Serine and arginine rich splicing factor 11 (SRSF11) in Equus caballus

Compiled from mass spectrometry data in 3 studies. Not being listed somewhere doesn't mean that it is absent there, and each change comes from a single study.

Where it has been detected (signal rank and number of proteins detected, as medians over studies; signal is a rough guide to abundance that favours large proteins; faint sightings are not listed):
  endometrium; rank 610 of 2000 (1 study)
  superficial digital flexor tendon; rank 2800 of 4600 (1 study)
  left atrium; rank 3100 of 4500 (1 study)
  right atrium; rank 3300 of 4800 (1 study)